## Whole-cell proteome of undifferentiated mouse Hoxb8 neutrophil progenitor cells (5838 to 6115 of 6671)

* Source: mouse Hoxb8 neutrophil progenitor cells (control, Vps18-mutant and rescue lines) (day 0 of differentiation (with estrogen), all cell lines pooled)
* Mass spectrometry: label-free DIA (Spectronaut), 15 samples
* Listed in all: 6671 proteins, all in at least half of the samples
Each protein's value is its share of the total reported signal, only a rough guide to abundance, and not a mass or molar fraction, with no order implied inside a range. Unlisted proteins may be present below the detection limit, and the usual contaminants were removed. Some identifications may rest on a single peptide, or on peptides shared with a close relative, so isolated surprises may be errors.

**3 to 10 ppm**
Protein Njmu-R1 (5730455P16Rik); UPF0688 protein C1orf174 homolog (A430005L14Rik); Serine/threonine-protein kinase LMTK1 (Aatk); ATP-binding cassette sub-family B member 6 (Abcb6); ABI gene family member 3 (Abi3); Tyrosine-protein kinase ABL1 (Abl1); Tyrosine-protein kinase ABL2 (Abl2); Adenylate cyclase type 7 (Adcy7); Adipocyte enhancer-binding protein 1 (Aebp1); AF4/FMR2 family member 4 (Aff4); 1-acyl-sn-glycerol-3-phosphate acyltransferase beta (Agpat2); Aldehyde dehydrogenase family 3 member B1 (Aldh3b1); Chitobiosyldiphosphodolichol beta-mannosyltransferase (Alg1); RNA demethylase ALKBH5 (Alkbh5); Alpha-amylase 1 (Amy1).
Ankyrin repeat domain-containing protein 49 (Ankrd49); AP-1 complex subunit sigma-2 (Ap1s2); Apoptosis-resistant E3 ubiquitin protein ligase 1 (Arel1); Rho GTPase-activating protein 19 (Arhgap19); ADP-ribosylation factor-like protein 8A (Arl8a); Abnormal spindle-like microcephaly-associated protein homolog (Aspm); Autophagy-related protein 16-1 (Atg16l1); Calcium-transporting ATPase type 2C member 1 (Atp2c1); Phospholipid-transporting ATPase IA (Atp8a1); Attractin (Atrn); Ubiquitin carboxyl-terminal hydrolase BAP1 (Bap1); Bcl-2-binding component 3 (Bbc3); Beclin-1 (Becn1); BEN domain-containing protein 3 (Bend3); Bridge-like lipid transfer protein family member 3B (Bltp3b).
BolA-like protein 3 (Bola3); Breast cancer type 1 susceptibility protein homolog (Brca1); Breast cancer metastasis-suppressor 1 homolog (Brms1); Peregrin (Brpf1); Biotinidase (Btd); Calcium homeostasis modulator protein 2 (Calhm2); Calmodulin-regulated spectrin-associated protein 1 (Camsap1); Caspase-9 (Casp9); Coiled-coil domain-containing protein 125 (Ccdc125); Cyclin-Y (Ccny); Cyclin-dependent kinase inhibitor 1B (Cdkn1b); Cyclin-dependent kinase 4 inhibitor C (Cdkn2c); Cyclin-dependent kinase 4 inhibitor D (Cdkn2d); DNA replication factor Cdt1 (Cdt1); CCAAT/enhancer-binding protein delta (Cebpd).
Centromere protein U (Cenpu); Centrosomal protein 192 (Cep192); Centrosomal protein of 57 kDa (Cep57); Centrosomal protein of 63 kDa (Cep63); Centrosomal protein of 97 kDa (Cep97); Cilia- and flagella-associated protein 20 (Cfap20); Choline dehydrogenase, mitochondrial (Chdh); Hexosyltransferase (Chpf2); Metal transporter CNNM4 (Cnnm4); CCR4-NOT transcription complex subunit 6 (Cnot6); Carnitine O-acetyltransferase (Crat); Cardiolipin synthase (CMP-forming) (Crls1); Catenin alpha-1 (Ctnna1); Diacylglycerol lipase-beta (Daglb); DDB1- and CUL4-associated factor 11 (Dcaf11).
ATP-dependent DNA helicase DDX11 (Ddx11); DENN domain-containing protein 1A (Dennd1a); DENN/MADD domain-containing 4A (Dennd4a); Protein DGCR6 (Dgcr6); Dehydrodolichyl diphosphate synthase complex subunit Dhdds (Dhdds); Dehydrogenase/reductase SDR family member 11 (Dhrs11); Protein diaphanous homolog 3 (Diaph3); ATP synthase subunit s, mitochondrial (Dmac2l); DnaJ homolog subfamily C member 15 (Dnajc15); Dolichol kinase (Dolk); Probable E3 ubiquitin-protein ligase DTX3 (Dtx3); Enhancer of polycomb homolog 1 (Epc1); ELKS/Rab6-interacting/CAST family member 1 (Erc1); Separin (Espl1); Splicing factor ESS-2 homolog (Ess2).
40-kDa huntingtin-associated protein (F8a1); Constitutive coactivator of PPAR-gamma-like protein 2 (Fam120c); Protein FAM234B (Fam234b); F-box only protein 5 (Fbxo5); F-box/WD repeat-containing protein 11 (Fbxw11); FYVE, RhoGEF and PH domain-containing protein 4 (Fgd4); FHF complex subunit HOOK-interacting protein 1B (Fhip1b); Furin (Furin); Alpha-(1,3)-fucosyltransferase 7 (Fut7); Frizzled-7 (Fzd7/Fzd2); Gigaxonin (Gan); GRIP and coiled-coil domain-containing protein 2 (Gcc2); GTPase IMAP family member 4 (Gimap4); Glucocorticoid modulatory element-binding protein 1 (Gmeb1); Golgi phosphoprotein 3 (Golph3).
Glycerophosphocholine phosphodiesterase GPCPD1 (Gpcpd1); G-protein coupled receptor 84 (Gpr84); Golgi pH regulator (Gpr89); Genetic suppressor element 1 (Gse1); GSK3B-interacting protein (Gskip); Glucoside xylosyltransferase 1 (Gxylt1); Host cell factor 2 (Hcfc2); Orexin receptor type 2 (Hcrtr2); Histone deacetylase 4 (Hdac4); Histidine decarboxylase (Hdc); Probable helicase with zinc finger domain (Helz); Hepatocyte growth factor activator serine protease (Hgfac); Homer protein homolog 1 (Homer1); Protein Hook homolog 2 (Hook2); Iron-sulfur cluster assembly factor IBA57, mitochondrial (Iba57).
DNA-binding protein inhibitor ID-1 (Id1); Inhibitor of nuclear factor kappa-B kinase subunit epsilon (Ikbke); Interleukin-17 receptor A (Il17ra); Inverted formin-2 (Inf2); Interferon regulatory factor 2 (Irf2); Iron-sulfur cluster assembly 1 homolog, mitochondrial (Isca1); Ubiquitin-like protein ISG15 (Isg15); Junction-mediating and -regulatory protein (Jmy); KAT8 regulatory NSL complex subunit 3 (Kansl3); Histone acetyltransferase KAT2A (Kat2a); BTB/POZ domain-containing adapter for CUL3-mediated RhoA degradation protein 3 (Kctd10); Lysine-specific demethylase 4B (Kdm4b); Dyslexia-associated protein KIAA0319-like protein (Kiaa0319l); Kinase D-interacting substrate 220 (Kidins220); Kinesin-like protein KIF1A (Kif1a/Kif1b).
Kinesin-like protein KIF3B (Kif3b); KICSTOR complex protein kaptin (Kptn); Neutrophil gelatinase-associated lipocalin (Lcn2); LIM domain-containing protein 1 (Limd1); LRAT domain-containing 1 (Lratd2); Leucine-rich repeat protein 1 (Lrr1); Lysosomal trafficking regulator, isoform CRA_a (Lyst); Protein MAK16 homolog (Mak16); Mitogen-activated protein kinase kinase kinase 1 (Map3k1); MAU2 chromatid cohesion factor homolog (Mau2); Methyl-CpG-binding domain protein 1 (Mbd1); Mast cell-expressed membrane protein 1 (Mcemp1); DNA helicase MCM8 (Mcm8); Mediator of RNA polymerase II transcription subunit 13 (Med13); Homeobox protein Meis2 (Meis2/Meis3).
Methionine aminopeptidase 1D, mitochondrial (Metap1d); Mex3 RNA-binding family member A (Mex3a); Ubiquitin carboxyl-terminal hydrolase MINDY-3 (Mindy3); Protein AF-10 (Mllt10); Neutrophil collagenase (Mmp8); Max-binding protein MNT (Mnt); 2-acylglycerol O-acyltransferase 2 (Mogat2); M-phase phosphoprotein 8 (Mphosph8); Myotubularin-related protein 12 (Mtmr12); Mitochondrial transcription rescue factor 1 (Mtres1); Mitochondrial translation release factor in rescue (Mtrfr); NEDD4-binding protein 1 (N4bp1); Neuronal calcium sensor 1 (Ncs1); NEDD4 family-interacting protein 2 (Ndfip2); RNA-binding protein Nova-2 (Nova2).
Protein NPAT (Npat); Nuclear exosome regulator NRDE2 (Nrde2); Transforming growth factor beta activator LRRC33 (Nrros); Oxidized purine nucleoside triphosphate hydrolase (Nudt1); Protein numb homolog (Numb); Oxysterol-binding protein (Osbpl7); Protein mono-ADP-ribosyltransferase PARP10 (Parp10); Protein mono-ADP-ribosyltransferase PARP8 (Parp8); Protocadherin 7 (Pcdh7); All trans-polyprenyl-diphosphate synthase PDSS2 (Pdss2); Period circadian protein homolog 1 (Per1); Peroxisome biogenesis factor 10 (Pex10); Piezo-type mechanosensitive ion channel component 1 (Piezo1); Pirin (Pir); Paired immunoglobulin-like receptor B (Pirb).
Membrane-associated phosphatidylinositol transfer protein 1 (Pitpnm1); Inactive phospholipase C-like protein 2 (Plcl2); Plexin-B2 (Plxnb2); DNA-directed RNA polymerase I subunit RPA12 (Polr1h); DNA-directed RNA polymerase III subunit RPC5 (Polr3e); PR domain-containing 2, with ZNF domain (Prdm2); Bone marrow proteoglycan (Prg2); Protein PRRC2B (Prrc2b); Pentatricopeptide repeat-containing protein 1, mitochondrial (Ptcd1); Receptor-type tyrosine-protein phosphatase S (Ptprs); Peroxisomal membrane protein 4 (Pxmp4); Uncharacterized protein C14orf93 homolog (Q8K2W9); R3H domain-containing 1 (R3hdm1); Ras-related protein Rab-2B (Rab2b); Ras-related protein Rab-4A (Rab4a).
Roquin-1 (Rc3h1); Riboflavin kinase (Rfk); E3 ubiquitin-protein ligase RING1 (Ring1); E3 ubiquitin-protein ligase RLIM (Rlim); RecQ-mediated genome instability protein 1 (Rmi1); E3 ubiquitin-protein ligase RNF181 (Rnf181); E3 ubiquitin-protein ligase RNF26 (Rnf26); Ribonuclease P 14 subunit (Human) (Rpp14); RNA polymerase I-specific transcription initiation factor RRN3 (Rrn3); Arginine/serine-rich protein 1 (Rsrp1); Reticulon-4 receptor-like 2 (Rtn4rl2); RWD domain-containing protein 2B (Rwdd2b); RING1 and YY1-binding protein (Rybp); Sacsin (Sacs); Protein-associating with the carboxyl-terminal domain of ezrin (Scyl3).
SEC14-like protein 1 (Sec14l1); Selenocysteine insertion sequence-binding protein 2 (Secisbp2); Sentrin-specific protease 6 (Senp6); Septin-1 (Septin1); N-lysine methyltransferase SETD6 (Setd6); SH2B adapter protein 2 (Sh2b2); Sialic acid-binding Ig-like lectin 12 (Siglec12); Monocarboxylate transporter 10 (Slc16a10); Mitoferrin-2 (Slc25a28); Solute carrier family 35 member E1 (Slc35e1); Equilibrative nucleobase transporter 1 (Slc43a3); Cystine/glutamate transporter (Slc7a11); SPARC (Sparc); Spartin (Spart); Spatacsin (Spg11).
Serine/threonine-protein kinase 11-interacting protein (Stk11ip); CST complex subunit STN1 (Stn1); Syntaxin-16 (Stx16); Suppressor of Ty 3 (Supt3); Synaptotagmin-like protein 1 (Sytl1); Transcription initiation factor TFIID subunit 7 (Taf7); Tafazzin (Tafazzin); Transport and Golgi organization 2 homolog (Tango2); Transport and Golgi organization protein 6 homolog (Tango6); TBC1 domain family member 23 (Tbc1d23); TBC domain-containing protein kinase-like protein (Tbck); Telomeric repeat-binding factor 1 (Terf1); Methylcytosine dioxygenase TET2 (Tet2); Transforming growth factor-beta-induced protein ig-h3 (Tgfbi); TRAF-interacting protein with FHA domain-containing protein B (Tifab).
Serine/threonine-protein kinase tousled-like 2 (Tlk2); Transmembrane protein 177 (Tmem177); Insulin-like growth factor-binding protein 3 receptor (Tmem219); Trimeric intracellular cation channel type B (Tmem38b); Transmembrane and ubiquitin-like domain-containing protein 2 (Tmub2); TOM1-like protein 1 (Tom1l1); Torsin-3A (Tor3a); Taperin (Tprn); TNF receptor-associated factor 2 (Traf2); TRAF3-interacting protein 1 (Traf3ip1); TNF receptor-associated factor 6 (Traf6); tRNA (cytosine(38)-C(5))-methyltransferase (Trdmt1); Three-prime repair exonuclease 1 (Trex1); Transcription intermediary factor 1-alpha (Trim24); E3 ubiquitin-protein ligase TRIM65 (Trim65).
Probable tRNA (uracil-O(2)-)-methyltransferase (Trmt44); non-specific serine/threonine protein kinase (Trp53rka); Short transient receptor potential channel 4-associated protein (Trpc4ap); Hamartin (Tsc1); TSC22 domain family protein 2 (Tsc22d2); Thiosulfate sulfurtransferase (Tst); Tetratricopeptide repeat protein 17 (Ttc17); Tetratricopeptide repeat protein 38 (Ttc38); Ubiquitin-associated domain-containing protein 1 (Ubac1); Ubiquitin-protein ligase E3B (Ube3b); Ubiquitin-like domain-containing CTD phosphatase 1 (Ublcp1); E3 ubiquitin-protein ligase UBR3 (Ubr3); Ceramide glucosyltransferase (Ugcg); BRCA1-A complex subunit RAP80 (Uimc1); Ubiquitin carboxyl-terminal hydrolase 48 (Usp48).
Guanine nucleotide exchange factor VAV2 (Vav2); Vacuolar protein sorting-associated protein 37C (Vps37c); WD repeat domain phosphoinositide-interacting protein 1 (Wipi1); DNA repair protein complementing XP-C cells homolog (Xpc); X-ray repair cross-complementing protein 6 (Xrcc6); Xyloside xylosyltransferase 1 (Xxylt1); Protein YIF1A (Yif1a); Zinc finger CCHC domain-containing protein 9 (Zcchc9); Palmitoyltransferase ZDHHC3 (Zdhhc3); Zinc finger protein ZFAT (Zfat); Zinc finger protein 444 (Zfp444); Zinc finger protein 58 (Zfp58); Zinc finger protein 84 (Zfp84); Abscission/NoCut checkpoint regulator (Zfyve19); Zinc fingers and homeoboxes protein 1 (Zhx1).
Zinc fingers and homeoboxes protein 2 (Zhx2); Zinc finger protein 106 (Znf106); Zinc finger protein 24 (Znf24); Zinc finger protein 609 (Znf609); Zinc finger protein 629 (Znf629); Zinc finger protein 654 (Znf654); Zinc finger protein 703 (Znf703); Zinc finger protein 787 (Znf787).